# Proteins of untreated Pseudomonas aeruginosa cultures [1-267 of 535]

Pseudomonas aeruginosa is an opportunistic bacterial pathogen. These untreated cultures served as the baseline in a study of how sub-inhibitory doses of plant phenolic acids, candidate antimicrobials, affect the bacterium. Total protein was extracted from whole cultures, digested with trypsin and identified by shotgun LC-ESI-MS/MS.

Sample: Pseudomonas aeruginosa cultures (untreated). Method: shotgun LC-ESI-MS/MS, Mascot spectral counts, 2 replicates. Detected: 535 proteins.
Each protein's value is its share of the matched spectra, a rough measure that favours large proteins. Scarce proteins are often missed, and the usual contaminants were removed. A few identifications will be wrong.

| rank | symbol | protein | abundance (%) | found in |
| --- | --- | --- | --- | --- |
| 1 | groEL | Chaperonin GroEL | 4.6 | 2/2 |
| 2 | tufA | Elongation factor Tu | 2.8 | 2/2 |
| 3 | PA2402 | Probable non-ribosomal peptide synthetase | 1.3 | 1/2 |
| 4 | rpoB | DNA-directed RNA polymerase subunit beta | 1.3 | 2/2 |
| 5 | fusA | Elongation factor G 1 | 1.2 | 2/2 |
| 6 | rpoC | DNA-directed RNA polymerase subunit beta' | 1.2 | 2/2 |
| 7 | nrdA | Ribonucleoside-diphosphate reductase | 0.99 | 2/2 |
| 8 | phaF | Polyhydroxyalkanoate synthesis protein PhaF | 0.94 | 2/2 |
| 9 | rpsH | Small ribosomal subunit protein uS8 | 0.88 | 2/2 |
| 10 | dnaK | Chaperone protein DnaK | 0.87 | 2/2 |
| 11 | hupB | DNA-binding protein HU-beta | 0.86 | 2/2 |
| 12 | atpA | ATP synthase subunit alpha | 0.85 | 2/2 |
| 13 | gdhB | NAD-specific glutamate dehydrogenase | 0.82 | 2/2 |
| 14 | oprF | Outer membrane porin F | 0.66 | 2/2 |
| 15 | acnA | Aconitate hydratase A | 0.66 | 1/2 |
| 16 | oprI | Major outer membrane lipoprotein | 0.64 | 2/2 |
| 17 | mgtA | Mg(2+) transport ATPase, P-type 2 | 0.64 | 1/2 |
| 18 | aceE | Pyruvate dehydrogenase E1 component | 0.63 | 2/2 |
| 19 | clpB | Chaperone protein ClpB | 0.63 | 2/2 |
| 20 | pvdL | PvdL | 0.62 | 1/2 |
| 21 | rplK | Large ribosomal subunit protein uL11 | 0.61 | 2/2 |
| 22 | ftsH | ATP-dependent zinc metalloprotease FtsH | 0.6 | 2/2 |
| 23 | sucC | Succinate--CoA ligase [ADP-forming] subunit beta | 0.58 | 2/2 |
| 24 | icd | Isocitrate dehydrogenase | 0.58 | 2/2 |
| 25 | tsf | Elongation factor Ts | 0.58 | 2/2 |
| 26 | ahpC | Alkyl hydroperoxide reductase subunit C | 0.55 | 2/2 |
| 27 | rpsA | Small ribosomal subunit protein bS1 | 0.55 | 2/2 |
| 28 | PA3327 | Probable non-ribosomal peptide synthetase | 0.54 | 1/2 |
| 29 | alaS | Alanine--tRNA ligase | 0.52 | 2/2 |
| 30 | pnp | Polyribonucleotide nucleotidyltransferase | 0.51 | 2/2 |
| 31 | PA0459 | Probable ClpA/B protease ATP binding subunit | 0.5 | 1/2 |
| 32 | accC | Biotin carboxylase | 0.5 | 2/2 |
| 33 | carB | Carbamoyl phosphate synthase large chain | 0.5 | 2/2 |
| 34 | PA3309 | UspA domain-containing protein | 0.49 | 2/2 |
| 35 | ppsA | Phosphoenolpyruvate synthase | 0.49 | 2/2 |
| 36 | fusB | Elongation factor G 2 | 0.48 | 2/2 |
| 37 | sucD | Succinate--CoA ligase [ADP-forming] subunit alpha | 0.48 | 2/2 |
| 38 | PA3001 | Glyceraldehyde-3-phosphate dehydrogenase | 0.47 | 2/2 |
| 39 | etfB | Electron transfer flavoprotein subunit beta | 0.46 | 2/2 |
| 40 | purL | Phosphoribosylformylglycinamidine synthase | 0.46 | 1/2 |
| 41 | lpdG | Dihydrolipoyl dehydrogenase | 0.45 | 2/2 |
| 42 | rplA | Large ribosomal subunit protein uL1 | 0.45 | 2/2 |
| 43 | mvaT | MvaT | 0.44 | 2/2 |
| 44 | rpsB | Small ribosomal subunit protein uS2 | 0.44 | 2/2 |
| 45 | aspS | Aspartate--tRNA(Asp/Asn) ligase | 0.43 | 2/2 |
| 46 | gcvP1 | Glycine dehydrogenase (decarboxylating) 1 | 0.43 | 1/2 |
| 47 | rplB | Large ribosomal subunit protein uL2 | 0.42 | 2/2 |
| 48 | infB | Translation initiation factor IF-2 | 0.42 | 2/2 |
| 49 | PA2573 | Probable chemotaxis transducer | 0.42 | 1/2 |
| 50 | deaD | ATP-dependent RNA helicase DeaD | 0.4 | 2/2 |
| 51 | pykA | Pyruvate kinase | 0.4 | 2/2 |
| 52 | arcB | Ornithine carbamoyltransferase, catabolic | 0.4 | 2/2 |
| 53 | topA | DNA topoisomerase 1 | 0.4 | 2/2 |
| 54 | minD | Site-determining protein | 0.39 | 2/2 |
| 55 | acnB | Aconitate hydratase B | 0.39 | 2/2 |
| 56 | PA4495 | DUF541 domain-containing protein | 0.39 | 2/2 |
| 57 | hslU | ATP-dependent protease ATPase subunit HslU | 0.39 | 2/2 |
| 58 | PA2634 | Isocitrate lyase | 0.39 | 2/2 |
| 59 | lysS | Lysine--tRNA ligase | 0.38 | 2/2 |
| 60 | lon | Lon protease | 0.36 | 1/2 |
| 61 | guaB | Inosine-5~-monophosphate dehydrogenase | 0.36 | 2/2 |
| 62 | ppiD | Peptidylprolyl isomerase | 0.36 | 2/2 |
| 63 | plcN | Non-hemolytic phospholipase C | 0.36 | 1/2 |
| 64 | PA0745 | Probable enoyl-CoA hydratase/isomerase | 0.36 | 2/2 |
| 65 | rplC | Large ribosomal subunit protein uL3 | 0.35 | 2/2 |
| 66 | rplE | Large ribosomal subunit protein uL5 | 0.35 | 2/2 |
| 67 | rpsG | Small ribosomal subunit protein uS7 | 0.35 | 2/2 |
| 68 | pchE | Pyochelin synthetase PchE | 0.34 | 1/2 |
| 69 | PA3529 | Probable peroxidase | 0.34 | 2/2 |
| 70 | aspC | Aspartate aminotransferase | 0.33 | 2/2 |
| 71 | serA | D-3-phosphoglycerate dehydrogenase | 0.33 | 2/2 |
| 72 | fadB | Fatty acid oxidation complex subunit alpha | 0.33 | 1/2 |
| 73 | PA1646 | Probable chemotaxis transducer | 0.33 | 1/2 |
| 74 | astB | N-succinylarginine dihydrolase | 0.32 | 1/2 |
| 75 | pgk | Phosphoglycerate kinase | 0.32 | 2/2 |
| 76 | aotJ | L-arginine-binding protein | 0.32 | 2/2 |
| 77 | tig | Trigger factor | 0.32 | 2/2 |
| 78 | rplU | Large ribosomal subunit protein bL21 | 0.31 | 2/2 |
| 79 | rplL | Large ribosomal subunit protein bL12 | 0.31 | 2/2 |
| 80 | adk | Adenylate kinase | 0.31 | 2/2 |
| 81 | rpoA | DNA-directed RNA polymerase subunit alpha | 0.31 | 2/2 |
| 82 | PA1830 | SCP2 domain-containing protein | 0.3 | 2/2 |
| 83 | PA5435 | Probable transcarboxylase subunit | 0.3 | 2/2 |
| 84 | rplY | Large ribosomal subunit protein bL25 | 0.3 | 2/2 |
| 85 | ispG | 4-hydroxy-3-methylbut-2-en-1-yl diphosphate synthase (flavodoxin) | 0.3 | 2/2 |
| 86 | pctC | Methyl-accepting chemotaxis protein PctC | 0.3 | 1/2 |
| 87 | eno | Enolase | 0.3 | 2/2 |
| 88 | PA5146 | AsmA domain-containing protein | 0.3 | 1/2 |
| 89 | davT | 5-aminovalerate aminotransferase DavT | 0.29 | 2/2 |
| 90 | sthA | Soluble pyridine nucleotide transhydrogenase | 0.29 | 2/2 |
| 91 | hflK | Protein HflK | 0.29 | 2/2 |
| 92 | ahcY | Adenosylhomocysteinase | 0.28 | 2/2 |
| 93 | PA1342 | L-glutamate/L-aspartate-binding protein | 0.28 | 2/2 |
| 94 | glnS | Glutamine--tRNA ligase | 0.28 | 1/2 |
| 95 | gyrB | DNA gyrase subunit B | 0.28 | 2/2 |
| 96 | aceF | Dihydrolipoyllysine-residue acetyltransferase component of pyruvate dehydrogenase complex | 0.27 | 1/2 |
| 97 | pstS | Phosphate-binding protein PstS | 0.27 | 2/2 |
| 98 | rpsE | Small ribosomal subunit protein uS5 | 0.27 | 2/2 |
| 99 | prs | Ribose-phosphate pyrophosphokinase | 0.27 | 1/2 |
| 100 | pheA | Bifunctional chorismate mutase/prephenate dehydratase | 0.27 | 1/2 |
| 101 | davD | Glutarate-semialdehyde dehydrogenase | 0.27 | 2/2 |
| 102 | PA5312 | Probable aldehyde dehydrogenase | 0.26 | 2/2 |
| 103 | mcpK | Methyl-accepting chemotaxis protein McpK | 0.26 | 1/2 |
| 104 | trxA | Thioredoxin | 0.26 | 2/2 |
| 105 | rne | Ribonuclease E | 0.26 | 2/2 |
| 106 | rpe | Ribulose-phosphate 3-epimerase | 0.26 | 1/2 |
| 107 | PA4915 | Probable chemotaxis transducer | 0.26 | 1/2 |
| 108 | PA4429 | Probable cytochrome c1 | 0.26 | 2/2 |
| 109 | icmP | Insulin-cleaving metalloproteinase outer membrane protein | 0.26 | 2/2 |
| 110 | PA3785 | Copper chaperone PCu(A)C | 0.26 | 2/2 |
| 111 | rplO | Large ribosomal subunit protein uL15 | 0.26 | 2/2 |
| 112 | pctA | Methyl-accepting chemotaxis protein PctA | 0.25 | 1/2 |
| 113 | rpsM | Small ribosomal subunit protein uS13 | 0.25 | 2/2 |
| 114 | arcA | Arginine deiminase | 0.25 | 2/2 |
| 115 | rpsF | Small ribosomal subunit protein bS6 | 0.25 | 1/2 |
| 116 | PA4489 | Alpha-2-macroglobulin homolog | 0.25 | 1/2 |
| 117 | rplM | Large ribosomal subunit protein uL13 | 0.24 | 2/2 |
| 118 | PA0423 | UPF0312 protein PA0423 | 0.24 | 1/2 |
| 119 | gltA | Citrate synthase | 0.24 | 2/2 |
| 120 | pheS | Phenylalanine--tRNA ligase alpha subunit | 0.24 | 2/2 |
| 121 | infC | Translation initiation factor IF-3 | 0.24 | 2/2 |
| 122 | pepN | Aminopeptidase N | 0.24 | 2/2 |
| 123 | ntrC | DNA-binding transcriptional regulator NtrC | 0.24 | 1/2 |
| 124 | speC | Ornithine decarboxylase | 0.24 | 2/2 |
| 125 | htpG | Chaperone protein HtpG | 0.23 | 1/2 |
| 126 | mexE | Resistance-Nodulation-Cell Division (RND) multidrug efflux membrane fusion protein MexE | 0.23 | 1/2 |
| 127 | rpsQ | Small ribosomal subunit protein uS17 | 0.23 | 2/2 |
| 128 | atpD | ATP synthase subunit beta | 0.23 | 2/2 |
| 129 | ilvC | Ketol-acid reductoisomerase (NADP(+)) | 0.23 | 2/2 |
| 130 | ansB | Glutaminase-asparaginase | 0.23 | 2/2 |
| 131 | glnA | Glutamine synthetase | 0.23 | 2/2 |
| 132 | accA | Acetyl-coenzyme A carboxylase carboxyl transferase subunit alpha | 0.23 | 2/2 |
| 133 | gor | Glutathione reductase | 0.23 | 1/2 |
| 134 | pctB | Methyl-accepting chemotaxis protein PctB | 0.23 | 1/2 |
| 135 | rplF | Large ribosomal subunit protein uL6 | 0.23 | 2/2 |
| 136 | surA | Chaperone SurA | 0.22 | 2/2 |
| 137 | trpS | Tryptophan--tRNA ligase | 0.22 | 2/2 |
| 138 | glnK | Nitrogen regulatory protein P-II 2 | 0.22 | 2/2 |
| 139 | PA3940 | Probable DNA binding protein | 0.22 | 2/2 |
| 140 | PA4333 | Fumarate hydratase class I | 0.22 | 1/2 |
| 141 | rpsC | Small ribosomal subunit protein uS3 | 0.21 | 2/2 |
| 142 | rplJ | Large ribosomal subunit protein uL10 | 0.21 | 2/2 |
| 143 | putA | Bifunctional protein PutA | 0.21 | 1/2 |
| 144 | prc | Periplasmic tail-specific protease | 0.21 | 1/2 |
| 145 | atpF | ATP synthase subunit b | 0.21 | 2/2 |
| 146 | cc4 | Cytochrome c4 | 0.21 | 1/2 |
| 147 | leuS | Leucine--tRNA ligase | 0.21 | 2/2 |
| 148 | PA4352 | UspA domain-containing protein | 0.21 | 2/2 |
| 149 | rpsP | Small ribosomal subunit protein bS16 | 0.21 | 2/2 |
| 150 | PA0794 | Probable aconitate hydratase | 0.21 | 1/2 |
| 151 | rpmB | Large ribosomal subunit protein bL28 | 0.2 | 2/2 |
| 152 | prlC | Oligopeptidase A | 0.2 | 1/2 |
| 153 | arcC | Carbamate kinase | 0.2 | 2/2 |
| 154 | PA2953 | Electron transfer flavoprotein-ubiquinone oxidoreductase | 0.2 | 2/2 |
| 155 | rpsD | Small ribosomal subunit protein uS4 | 0.2 | 2/2 |
| 156 | gyrA | DNA gyrase subunit A | 0.2 | 1/2 |
| 157 | sodB | Superoxide dismutase [Fe] | 0.19 | 1/2 |
| 158 | PA3731 | PspA/IM30 family protein | 0.19 | 1/2 |
| 159 | ndk | Nucleoside diphosphate kinase | 0.19 | 2/2 |
| 160 | purA | Adenylosuccinate synthetase | 0.19 | 2/2 |
| 161 | groES | Co-chaperonin GroES | 0.19 | 1/2 |
| 162 | pilQ | Fimbrial assembly protein PilQ | 0.19 | 1/2 |
| 163 | proS | Proline--tRNA ligase | 0.19 | 2/2 |
| 164 | PA0588 | PrkA AAA domain-containing protein | 0.19 | 1/2 |
| 165 | pilM | Type IV pilus inner membrane component PilM | 0.19 | 1/2 |
| 166 | rplR | Large ribosomal subunit protein uL18 | 0.18 | 2/2 |
| 167 | bkdB | Lipoamide acyltransferase component of branched-chain alpha-keto acid dehydrogenase complex | 0.18 | 1/2 |
| 168 | rpsJ | Small ribosomal subunit protein uS10 | 0.18 | 2/2 |
| 169 | algC | Phosphomannomutase/phosphoglucomutase | 0.18 | 1/2 |
| 170 | ctpM | Methyl-accepting chemotaxis protein CtpM | 0.18 | 1/2 |
| 171 | recA | Protein RecA | 0.17 | 2/2 |
| 172 | serS | Serine--tRNA ligase | 0.17 | 2/2 |
| 173 | tssC1 | Type VI secretion system sheath protein TssC1 | 0.17 | 2/2 |
| 174 | pepP | Aminopeptidase P | 0.17 | 1/2 |
| 175 | hpd | 4-hydroxyphenylpyruvate dioxygenase | 0.17 | 2/2 |
| 176 | cysK | Cysteine synthase | 0.17 | 2/2 |
| 177 | rpsI | Small ribosomal subunit protein uS9 | 0.17 | 2/2 |
| 178 | oprE | Anaerobically-induced outer membrane porin OprE | 0.17 | 2/2 |
| 179 | phzS | 5-methylphenazine-1-carboxylate 1-monooxygenase | 0.17 | 2/2 |
| 180 | lpdV | Dihydrolipoyl dehydrogenase | 0.17 | 1/2 |
| 181 | nusA | Transcription termination/antitermination protein NusA | 0.17 | 1/2 |
| 182 | PA5046 | Malic enzyme | 0.17 | 1/2 |
| 183 | mexF | Efflux pump membrane transporter | 0.17 | 1/2 |
| 184 | PA2575 | Nitroreductase domain-containing protein | 0.17 | 2/2 |
| 185 | rplP | Large ribosomal subunit protein uL16 | 0.16 | 2/2 |
| 186 | mmsA | Methylmalonate-semialdehyde dehydrogenase [acylating] | 0.16 | 1/2 |
| 187 | katA | Catalase A | 0.16 | 1/2 |
| 188 | PA4520 | Probable chemotaxis transducer | 0.16 | 1/2 |
| 189 | etfA | Electron transfer flavoprotein subunit alpha | 0.16 | 2/2 |
| 190 | PA4701 | Aminoglycoside phosphotransferase domain-containing protein | 0.16 | 2/2 |
| 191 | sucB | Dihydrolipoyllysine-residue succinyltransferase component of 2-oxoglutarate dehydrogenase complex | 0.16 | 2/2 |
| 192 | cysS | Cysteine--tRNA ligase | 0.16 | 1/2 |
| 193 | hemN | Oxygen-independent coproporphyrinogen III oxidase | 0.16 | 1/2 |
| 194 | PA2393 | Probable dipeptidase | 0.16 | 1/2 |
| 195 | rpsN | Small ribosomal subunit protein uS14 | 0.16 | 2/2 |
| 196 | pyrG | CTP synthase | 0.16 | 2/2 |
| 197 | rplI | Large ribosomal subunit protein bL9 | 0.16 | 2/2 |
| 198 | hemB | Delta-aminolevulinic acid dehydratase | 0.15 | 1/2 |
| 199 | efp | Elongation factor P | 0.15 | 2/2 |
| 200 | proA | Gamma-glutamyl phosphate reductase | 0.15 | 1/2 |
| 201 | glyA3 | Serine hydroxymethyltransferase 3 | 0.15 | 2/2 |
| 202 | ahpF | Alkyl hydroperoxide reductase subunit F | 0.15 | 1/2 |
| 203 | mcpN | Methyl-accepting chemotaxis protein McpN | 0.15 | 1/2 |
| 204 | glmS | Glutamine--fructose-6-phosphate aminotransferase [isomerizing] | 0.15 | 1/2 |
| 205 | ccoP2 | Cbb3-type cytochrome c oxidase subunit | 0.15 | 1/2 |
| 206 | lepA | Elongation factor 4 | 0.15 | 1/2 |
| 207 | trpE | Anthranilate synthase component 1 | 0.15 | 1/2 |
| 208 | PA3533 | Glutaredoxin | 0.15 | 2/2 |
| 209 | PA4842 | DUF2333 family protein | 0.15 | 2/2 |
| 210 | cheB1 | Protein-glutamate methylesterase/protein-glutamine glutaminase 1 | 0.15 | 2/2 |
| 211 | PA2553 | Probable acyl-CoA thiolase | 0.15 | 2/2 |
| 212 | coaC | Coenzyme A biosynthesis bifunctional protein CoaBC | 0.15 | 1/2 |
| 213 | fadA | 3-ketoacyl-CoA thiolase | 0.15 | 1/2 |
| 214 | pilY1 | Type IV pilus biogenesis factor PilY1 | 0.15 | 1/2 |
| 215 | carA | Carbamoyl phosphate synthase small chain | 0.15 | 1/2 |
| 216 | sucA | 2-oxoglutarate dehydrogenase (E1 subunit) | 0.14 | 1/2 |
| 217 | fumC2 | Fumarate hydratase class II 2 | 0.14 | 2/2 |
| 218 | fabG | 3-oxoacyl-[acyl-carrier-protein] reductase FabG | 0.14 | 2/2 |
| 219 | metK | S-adenosylmethionine synthase | 0.14 | 2/2 |
| 220 | rplS | Large ribosomal subunit protein bL19 | 0.14 | 2/2 |
| 221 | sdhB | Succinate dehydrogenase (B subunit) | 0.14 | 2/2 |
| 222 | PA2204 | Probable binding protein component of ABC transporter | 0.14 | 1/2 |
| 223 | secB | Protein-export protein SecB | 0.14 | 1/2 |
| 224 | gcvT2 | Glycine cleavage system protein T2 | 0.14 | 2/2 |
| 225 | yidC | Membrane protein insertase YidC | 0.14 | 2/2 |
| 226 | ldcA | Lysine decarboxylase LdcA | 0.14 | 1/2 |
| 227 | glmM | Phosphoglucosamine mutase | 0.14 | 1/2 |
| 228 | phuR | Heme/hemoglobin uptake outer membrane receptor PhuR | 0.14 | 1/2 |
| 229 | cyoA | Cytochrome bo(3) ubiquinol oxidase subunit 2 | 0.14 | 1/2 |
| 230 | nrdB | Ribonucleoside-diphosphate reductase subunit beta | 0.13 | 2/2 |
| 231 | PA4372 | Imelysin-like domain-containing protein | 0.13 | 1/2 |
| 232 | glyA2 | Serine hydroxymethyltransferase 2 | 0.13 | 1/2 |
| 233 | tpx | Thiol peroxidase | 0.13 | 1/2 |
| 234 | rho | Transcription termination factor Rho | 0.13 | 1/2 |
| 235 | cysP | Thiosulfate-binding protein | 0.13 | 1/2 |
| 236 | frr | Ribosome-recycling factor | 0.13 | 1/2 |
| 237 | PA3849 | Nucleoid-associated protein PA3849 | 0.13 | 1/2 |
| 238 | fadD1 | Long-chain-fatty-acid--CoA ligase | 0.13 | 1/2 |
| 239 | PA1789 | UspA domain-containing protein | 0.13 | 2/2 |
| 240 | liuD | Methylcrotonyl-CoA carboxylase, alpha-subunit (Biotin-containing) | 0.13 | 1/2 |
| 241 | spoOJ | Chromosome partitioning protein Spo0J | 0.13 | 1/2 |
| 242 | sdhA | Succinate dehydrogenase flavoprotein subunit | 0.13 | 1/2 |
| 243 | ispB | Octaprenyl-diphosphate synthase | 0.13 | 2/2 |
| 244 | ppiB | Peptidyl-prolyl cis-trans isomerase | 0.13 | 1/2 |
| 245 | PA1608 | Probable chemotaxis transducer | 0.13 | 1/2 |
| 246 | dapA | 4-hydroxy-tetrahydrodipicolinate synthase | 0.13 | 1/2 |
| 247 | tlpQ | Methyl-accepting chemotaxis protein TlpQ | 0.13 | 1/2 |
| 248 | mreB | Rod shape-determining protein MreB | 0.13 | 1/2 |
| 249 | dadA1 | D-amino acid dehydrogenase 1 | 0.13 | 1/2 |
| 250 | mutS | DNA mismatch repair protein MutS | 0.13 | 1/2 |
| 251 | idh | Isocitrate dehydrogenase | 0.13 | 1/2 |
| 252 | PA4595 | Probable ATP-binding component of ABC transporter | 0.13 | 1/2 |
| 253 | fabH | Beta-ketoacyl-[acyl-carrier-protein] synthase III | 0.12 | 1/2 |
| 254 | PA2667 | MvaT DNA-binding domain-containing protein | 0.12 | 2/2 |
| 255 | phzE1 | Phenazine biosynthesis protein PhzE | 0.12 | 1/2 |
| 256 | PA5335 | YicC family protein | 0.12 | 1/2 |
| 257 | nuoG | NADH-quinone oxidoreductase subunit G | 0.12 | 1/2 |
| 258 | PA5210 | Probable secretion pathway ATPase | 0.12 | 1/2 |
| 259 | PA2707 | AAA+ ATPase domain-containing protein | 0.12 | 1/2 |
| 260 | PA5414 | Uncharacterized protein | 0.12 | 1/2 |
| 261 | rplQ | Large ribosomal subunit protein bL17 | 0.12 | 2/2 |
| 262 | adhA | Alcohol dehydrogenase | 0.12 | 2/2 |
| 263 | PA4633 | Probable chemotaxis transducer | 0.12 | 1/2 |
| 264 | ppk | Polyphosphate kinase | 0.12 | 1/2 |
| 265 | bauA | Beta-alanine--pyruvate aminotransferase | 0.12 | 1/2 |
| 266 | PA1791 | Band 7 domain-containing protein | 0.12 | 1/2 |
| 267 | PA3922 | Uncharacterized protein PA3922 | 0.12 | 1/2 |

The most frequently detected proteins are the chaperonin GroEL, elongation factor Tu and the large RNA polymerase subunits, along with ribosomal proteins, TCA-cycle enzymes, the outer membrane porin OprF and the major outer membrane lipoprotein OprI, as expected for growing cells. Values are each protein's share of all assigned spectra, not absolute amounts. Spectral counting favours very large proteins, which helps explain why non-ribosomal peptide synthetases such as PA2402 and the pyoverdine synthetase PvdL rank high.